Title: Proteins secreted into culture medium by mouse fibroblasts [1-188 of 1509]

Medium conditioned by untreated mouse fibroblasts in culture was collected and its proteins were identified by label-free mass spectrometry. Fibroblasts are the main producers of the extracellular matrix, so their conditioned medium holds matrix components and other secreted factors. It also holds intracellular proteins released from damaged or dying cells and in vesicles.

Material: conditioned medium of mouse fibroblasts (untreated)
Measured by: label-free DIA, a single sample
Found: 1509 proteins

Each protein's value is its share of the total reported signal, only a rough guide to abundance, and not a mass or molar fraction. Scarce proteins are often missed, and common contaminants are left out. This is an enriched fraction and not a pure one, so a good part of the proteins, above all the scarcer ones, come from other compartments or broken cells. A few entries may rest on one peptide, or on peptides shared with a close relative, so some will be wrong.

1. Col1a2 – Collagen alpha-2(I) chain  7.3%, usual location: secreted and extracellular space
2. Ppia – Peptidyl-prolyl cis-trans isomerase A  5.6%, usual location: cytoplasm and secreted
3. Fn1 – Fibronectin  3.2%, usual location: secreted and extracellular space
4. Actb – Actin, cytoplasmic 1  2.7%, usual location: cytoplasm and cytoskeleton
5. Col1a1 – Collagen alpha-1(I) chain  2.4%, usual location: secreted and extracellular space
6. Sparc – SPARC  1.9%, usual location: secreted and extracellular space
7. Col4a1 – Collagen alpha-1(IV) chain  1.7%, usual location: secreted and extracellular space
8. Eln – Elastin  1.6%, usual location: secreted and extracellular space
9. H2bc7 – Histone H2B type 1-F/J/L  1.3%, usual location: nucleus and chromosome
10. Bgn – Biglycan  1.3%, usual location: secreted and extracellular space
11. Postn – Periostin  1.2%, usual location: Golgi and secreted
12. Pfn1 – Profilin-1  1.1%, usual location: cytoplasm and cytoskeleton
13. Col4a2 – Collagen alpha-2(IV) chain  1%, usual location: secreted and extracellular space
14. Pebp1 – Phosphatidylethanolamine-binding protein 1  0.89%, usual location: cytoplasm
15. Mmp2 – 72 kDa type IV collagenase  0.86%, usual location: secreted and extracellular space
16. Hspa8 – Heat shock cognate 71 kDa protein  0.83%, usual location: cytoplasm and melanosome
17. H2ac4 – Histone H2A type 1-B  0.78%, usual location: nucleus and chromosome
18. Col3a1 – Collagen alpha-1(III) chain  0.77%, usual location: secreted and extracellular space
19. Eef1a1 – Elongation factor 1-alpha 1  0.77%, usual location: cytoplasm and nucleus
20. Arhgdia – Rho GDP-dissociation inhibitor 1  0.73%, usual location: cytoplasm
21. Igfbp7 – Insulin-like growth factor-binding protein 7  0.71%, usual location: secreted
22. Pkm – Pyruvate kinase PKM  0.67%, usual location: cytoplasm and nucleus
23. Flna – Filamin-A  0.66%, usual location: cytoplasm and cell cortex
24. Tagln2 – Transgelin-2  0.66%
25. Sod1 – Superoxide dismutase [Cu-Zn]  0.66%, usual location: cytoplasm and nucleus
26. Capg – Macrophage-capping protein  0.62%, usual location: nucleus and cytoplasm
27. Txn – Thioredoxin  0.58%, usual location: nucleus and cytoplasm
28. Hnrnpa2b1 – Heterogeneous nuclear ribonucleoproteins A2/B1  0.56%, usual location: nucleus and nucleoplasm
29. Eno1 – Alpha-enolase  0.54%, usual location: cytoplasm and cell membrane
30. Vim – Vimentin  0.53%, usual location: cytoplasm and cytoskeleton
31. Fbn1 – Fibrillin-1  0.51%, usual location: secreted and extracellular space
32. Prdx4 – Peroxiredoxin-4  0.49%, usual location: cytoplasm and endoplasmic reticulum
33. Calu – Calumenin  0.47%, usual location: endoplasmic reticulum and Golgi
34. Cst3 – Cystatin-C  0.46%, usual location: secreted
35. Ccn2 – CCN family member 2  0.46%, usual location: secreted and extracellular space
36. H4c1 – Histone H4  0.46%, usual location: nucleus and chromosome
37. Gapdh – Glyceraldehyde-3-phosphate dehydrogenase  0.44%, usual location: cytoplasm and cytosol
38. Ltbp2 – Latent-transforming growth factor beta-binding protein 2  0.44%, usual location: secreted and extracellular space
39. Tubb5 – Tubulin beta-5 chain  0.44%, usual location: cytoplasm and cytoskeleton
40. Pgam1 – Phosphoglycerate mutase 1  0.44%
41. Serpinh1 – Serpin H1  0.44%, usual location: endoplasmic reticulum
42. Pcolce – Procollagen C-endopeptidase enhancer 1  0.44%, usual location: secreted
43. Nme2 – Nucleoside diphosphate kinase B  0.43%, usual location: cytoplasm and cell projection
44. Vat1 – Synaptic vesicle membrane protein VAT-1 homolog  0.42%, usual location: cytoplasm and mitochondrion
45. Dkk3 – Dickkopf-related protein 3  0.4%, usual location: secreted
46. Tpm2 – Tropomyosin beta chain  0.38%, usual location: cytoplasm and cytoskeleton
47. Actn4 – Alpha-actinin-4  0.37%, usual location: nucleus and cytoplasm
48. Prdx6 – Peroxiredoxin-6  0.37%, usual location: cytoplasm and lysosome
49. Aldoa – Fructose-bisphosphate aldolase A  0.34%, usual location: cytoplasm and myofibril
50. Vcl – Vinculin  0.34%, usual location: cell membrane and cell junction
51. Apoe – Apolipoprotein E  0.33%, usual location: secreted and extracellular space
52. Serpinf1 – Pigment epithelium-derived factor  0.32%, usual location: secreted and melanosome
53. Nid1 – Nidogen-1  0.32%, usual location: secreted and extracellular space
54. Col5a2 – Collagen alpha-2(V) chain  0.31%, usual location: secreted and extracellular space
55. Gstp1 – Glutathione S-transferase P 1  0.3%, usual location: cytoplasm and mitochondrion
56. Dpysl2 – Dihydropyrimidinase-related protein 2  0.29%, usual location: cytoplasm and cytosol
57. Ywhaz – 14-3-3 protein zeta/delta  0.28%, usual location: cytoplasm and melanosome
58. Hnrnpa3 – Heterogeneous nuclear ribonucleoprotein A3  0.28%, usual location: nucleus
59. Prdx2 – Peroxiredoxin-2  0.27%, usual location: cytoplasm
60. Ckb – Creatine kinase B-type  0.26%, usual location: cytoplasm and cytosol
61. Col11a1 – Collagen alpha-1(XI) chain  0.25%, usual location: secreted and extracellular space
62. Kpnb1 – Importin subunit beta-1  0.25%, usual location: cytoplasm and nucleus
63. Atp5f1b – ATP synthase F(1) complex catalytic subunit beta, mitochondrial  0.25%, usual location: mitochondrion
64. Ctsb – Cathepsin B  0.25%, usual location: lysosome and melanosome
65. Calr – Calreticulin  0.24%, usual location: endoplasmic reticulum and cytoplasm
66. Pgd – 6-phosphogluconate dehydrogenase, decarboxylating  0.24%, usual location: cytoplasm
67. Csrp1 – Cysteine and glycine-rich protein 1  0.24%, usual location: nucleus
68. Lgals1 – Galectin-1  0.24%, usual location: secreted and extracellular space
69. Hnrnpab – Heterogeneous nuclear ribonucleoprotein A/B  0.24%, usual location: nucleus and cytoplasm
70. Mdh1 – Malate dehydrogenase, cytoplasmic  0.23%, usual location: cytoplasm and cytosol
71. Dpp7 – Dipeptidyl peptidase 2  0.23%, usual location: lysosome and cytoplasmic vesicle
72. Lasp1 – LIM and SH3 domain protein 1  0.23%, usual location: cytoplasm and cell cortex
73. Tuba1a – Tubulin alpha-1A chain  0.23%, usual location: cytoplasm and cytoskeleton
74. Spon1 – Spondin-1  0.22%, usual location: secreted and extracellular space
75. Tpi1 – Triosephosphate isomerase  0.22%, usual location: cytoplasm
76. Myl12b – Myosin regulatory light chain 12B  0.22%
77. Sod3 – Extracellular superoxide dismutase [Cu-Zn]  0.22%, usual location: secreted and extracellular space
78. Hspa5 – Endoplasmic reticulum chaperone BiP  0.22%, usual location: endoplasmic reticulum and melanosome
79. Cfl2 – Cofilin-2  0.21%, usual location: nucleus and cytoplasm
80. Myl6 – Myosin light polypeptide 6  0.21%
81. Pls3 – Plastin-3  0.21%, usual location: cytoplasm
82. Lcp1 – Plastin-2  0.21%, usual location: cytoplasm and cytoskeleton
83. Nedd8 – Ubiquitin-like protein NEDD8  0.21%, usual location: nucleus
84. Eef2 – Elongation factor 2  0.21%, usual location: cytoplasm and nucleus
85. Tkt – Transketolase  0.21%
86. Ctsd – Cathepsin D  0.2%, usual location: lysosome and melanosome
87. Tubb4b – Tubulin beta-4B chain  0.2%, usual location: cytoplasm and cytoskeleton
88. Thbs1 – Thrombospondin-1  0.2%, usual location: secreted and cell surface
89. Pdlim3 – PDZ and LIM domain protein 3  0.19%, usual location: cytoplasm and myofibril
90. Ahnak – AHNAK nucleoprotein (desmoyokin)  0.19%
91. H1-2 – Histone H1.2  0.18%, usual location: nucleus and chromosome
92. Pgk1 – Phosphoglycerate kinase 1  0.18%, usual location: cytoplasm and cytosol
93. Prdx5 – Peroxiredoxin-5, mitochondrial  0.18%, usual location: mitochondrion and cytoplasm
94. Ckm – Creatine kinase M-type  0.18%, usual location: cytoplasm
95. Cryab – Alpha-crystallin B chain  0.17%, usual location: cytoplasm and cytosol
96. Lmna – Prelamin-A/C  0.17%, usual location: nucleus and nucleoplasm
97. Myh9 – Myosin-9  0.17%, usual location: cytoplasm and cytoskeleton
98. C1qtnf5 – Complement C1q tumor necrosis factor-related protein 5  0.17%, usual location: secreted
99. Fbln2 – Fibulin-2  0.17%, usual location: secreted and extracellular space
100. Rps8 – Small ribosomal subunit protein eS8  0.17%, usual location: cytoplasm and membrane
101. Cfl1 – Cofilin-1  0.16%, usual location: nucleus and cytoplasm
102. Ldha – L-lactate dehydrogenase A chain  0.16%, usual location: cytoplasm
103. Pdia3 – Protein disulfide-isomerase A3  0.16%, usual location: endoplasmic reticulum and melanosome
104. Ncl – Nucleolin  0.16%, usual location: nucleus and nucleolus
105. Dstn – Destrin  0.16%
106. Col5a1 – Collagen alpha-1(V) chain  0.16%, usual location: secreted and extracellular space
107. Actg2 – Actin, gamma-enteric smooth muscle  0.16%, usual location: cytoplasm and cytoskeleton
108. Akr1a1 – Aldo-keto reductase family 1 member A1  0.16%, usual location: cytoplasm and cytosol
109. Lamc1 – Laminin subunit gamma-1  0.16%, usual location: secreted and extracellular space
110. Rps3 – Small ribosomal subunit protein uS3  0.15%, usual location: cytoplasm and nucleus
111. Pdia6 – Protein disulfide-isomerase A6  0.15%, usual location: endoplasmic reticulum and cell membrane
112. Calm1 – Calmodulin-1  0.15%, usual location: cytoplasm and cytoskeleton
113. Fkbp1a – Peptidyl-prolyl cis-trans isomerase FKBP1A  0.15%, usual location: cytoplasm and cytosol
114. Hspg2 – Basement membrane-specific heparan sulfate proteoglycan core protein  0.15%, usual location: secreted and extracellular space
115. Rps27a – Ubiquitin-ribosomal protein eS31 fusion protein  0.15%, usual location: cytoplasm and nucleus
116. Rpl12 – Large ribosomal subunit protein uL11  0.15%, usual location: cytoplasm
117. Rps28 – Small ribosomal subunit protein eS28  0.14%, usual location: cytoplasm and cytosol
118. Ftl2 – Ferritin light chain 2  0.14%
119. Mfap4 – Microfibril-associated glycoprotein 4  0.14%, usual location: secreted and extracellular space
120. Ybx1 – Y-box-binding protein 1  0.14%, usual location: cytoplasm and nucleus
121. Ctsa – Lysosomal protective protein  0.14%, usual location: lysosome
122. Cox6b1 – Cytochrome c oxidase subunit 6B1  0.14%, usual location: mitochondrion
123. Rcn1 – Reticulocalbin-1  0.13%, usual location: endoplasmic reticulum
124. Sh3bgrl3 – SH3 domain-binding glutamic acid-rich-like protein 3  0.13%, usual location: cytoplasm and cytosol
125. Pdlim1 – PDZ and LIM domain protein 1  0.13%, usual location: cytoplasm and cytoskeleton
126. Dag1 – Dystroglycan 1  0.13%, usual location: secreted and extracellular space
127. Msn – Moesin  0.13%, usual location: cell membrane and cytoplasm
128. Hexa – Beta-hexosaminidase subunit alpha  0.13%, usual location: lysosome
129. Rpl7a – Large ribosomal subunit protein eL8  0.13%, usual location: cytoplasm
130. Wdr1 – WD repeat-containing protein 1  0.13%, usual location: cytoplasm and cytoskeleton
131. Tuba4a – Tubulin alpha-4A chain  0.13%, usual location: cytoplasm and cytoskeleton
132. Col4a5 – Col4a5 protein  0.12%
133. Ddah1 – N(G),N(G)-dimethylarginine dimethylaminohydrolase 1  0.12%
134. Actn1 – Alpha-actinin-1  0.12%, usual location: cytoplasm and cytoskeleton
135. Fstl1 – Follistatin-related protein 1  0.12%, usual location: secreted
136. Rpl11 – Large ribosomal subunit protein uL5  0.12%, usual location: nucleus and nucleolus
137. Hsp90b1 – Endoplasmin  0.12%, usual location: endoplasmic reticulum and sarcoplasmic reticulum lumen
138. Mdh2 – Malate dehydrogenase, mitochondrial  0.12%, usual location: mitochondrion
139. Rplp2 – Large ribosomal subunit protein P2  0.11%
140. Ppib – Peptidyl-prolyl cis-trans isomerase B  0.11%, usual location: endoplasmic reticulum and melanosome
141. Uchl1 – Ubiquitin carboxyl-terminal hydrolase isozyme L1  0.11%, usual location: cytoplasm and endoplasmic reticulum
142. Atp5f1a – ATP synthase F(1) complex subunit alpha, mitochondrial  0.11%, usual location: mitochondrion and cell membrane
143. Timp2 – Metalloproteinase inhibitor 2  0.11%, usual location: secreted
144. Nars1 – Asparagine--tRNA ligase, cytoplasmic  0.11%, usual location: cytoplasm
145. Ctss – Cathepsin S  0.11%, usual location: lysosome and secreted
146. Hsp90ab1 – Heat shock protein HSP 90-beta  0.11%, usual location: cytoplasm and melanosome
147. Rab7a – Ras-related protein Rab-7a  0.11%, usual location: cytoplasmic vesicle and phagosome membrane
148. Hint1 – Adenosine 5'-monophosphoramidase HINT1  0.11%, usual location: cytoplasm and nucleus
149. Ppic – Peptidyl-prolyl cis-trans isomerase C  0.11%, usual location: cytoplasm
150. S100a11 – Protein S100-A11  0.11%, usual location: cytoplasm and nucleus
151. Pofut2 – GDP-fucose protein O-fucosyltransferase 2  0.11%, usual location: endoplasmic reticulum and Golgi
152. Kctd12 – BTB/POZ domain-containing protein KCTD12  0.11%, usual location: presynaptic cell membrane and postsynaptic cell membrane
153. Rpsa – Small ribosomal subunit protein uS2  0.1%, usual location: cell membrane and cytoplasm
154. Taldo1 – Transaldolase  0.1%, usual location: nucleus and cytoplasm
155. Dpysl3 – Dihydropyrimidinase-related protein 3  0.1%, usual location: cytoplasm and cell projection
156. Col6a2 – Collagen alpha-2(VI) chain  0.1%, usual location: secreted and extracellular space
157. Glb1 – Beta-galactosidase  0.1%, usual location: lysosome
158. Prdx1 – Peroxiredoxin-1  0.1%, usual location: cytoplasm
159. Mif – Macrophage migration inhibitory factor  0.1%, usual location: secreted and cytoplasm
160. Hnrnpd – Heterogeneous nuclear ribonucleoprotein D0  0.099%, usual location: nucleus and cytoplasm
161. Ltbp4 – Latent-transforming growth factor beta-binding protein 4  0.097%, usual location: secreted and extracellular space
162. Hspb1 – Heat shock protein beta-1  0.097%, usual location: cytoplasm and nucleus
163. Rbmxl1 – RNA binding motif protein, X-linked-like-1  0.097%, usual location: nucleus
164. Gdi2 – Rab GDP dissociation inhibitor beta  0.097%, usual location: cytoplasm and membrane
165. Sod2 – Superoxide dismutase [Mn], mitochondrial  0.096%, usual location: mitochondrion
166. Atic – Bifunctional purine biosynthesis protein ATIC  0.095%, usual location: cytoplasm and cytosol
167. Grem1 – Gremlin-1  0.095%, usual location: secreted
168. Mmp14 – Matrix metalloproteinase-14  0.095%, usual location: cell membrane and melanosome
169. Prkcsh – Glucosidase 2 subunit beta  0.095%, usual location: endoplasmic reticulum
170. Rpl26 – Large ribosomal subunit protein uL24  0.094%, usual location: cytoplasm
171. Tln1 – Talin-1  0.094%, usual location: cell projection and ruffle membrane
172. Serpine1 – Plasminogen activator inhibitor 1  0.094%, usual location: secreted
173. Pcbp1 – Poly(rC)-binding protein 1  0.093%, usual location: nucleus and cytoplasm
174. Fbn2 – Fibrillin-2  0.093%, usual location: secreted and extracellular space
175. Txndc5 – Thioredoxin domain-containing protein 5  0.093%, usual location: endoplasmic reticulum
176. Capza1 – F-actin-capping protein subunit alpha-1  0.093%, usual location: cytoplasm and cytoskeleton
177. Rps19 – Small ribosomal subunit protein eS19  0.09%, usual location: cytoplasm and nucleus
178. Megf6 – Multiple epidermal growth factor-like domains protein 6  0.09%, usual location: secreted
179. Sh3bgrl – Adapter Sh3bgrl  0.089%, usual location: cytoplasm and cytosol
180. Aga – N(4)-(beta-N-acetylglucosaminyl)-L-asparaginase  0.089%, usual location: lysosome
181. Set – Protein SET  0.088%, usual location: cytoplasm and cytosol
182. Hspd1 – 60 kDa heat shock protein, mitochondrial  0.088%, usual location: mitochondrion
183. Vapa – Vesicle-associated membrane protein-associated protein A  0.087%, usual location: endoplasmic reticulum and cell membrane
184. Eef1b – Elongation factor 1-beta  0.087%
185. Scg2 – Secretogranin-2  0.086%, usual location: secreted
186. Erp29 – Endoplasmic reticulum resident protein 29  0.086%, usual location: endoplasmic reticulum and melanosome
187. Tpt1 – Translationally-controlled tumor protein  0.085%, usual location: cytoplasm
188. Rps6 – Small ribosomal subunit protein eS6  0.085%, usual location: cytoplasm and nucleus

Extracellular matrix proteins dominate the top of the list: type I, III and IV collagens, fibronectin, elastin, fibrillin-1, biglycan, periostin and SPARC. Collagen-processing and remodelling proteins such as procollagen C-endopeptidase enhancer, Serpin H1 and the gelatinase Mmp2 sit alongside them. Abundant cytoplasmic and nuclear proteins (actin, cyclophilin A, glycolytic enzymes, histones) are also prominent and most likely come from cell leakage or debris rather than true secretion.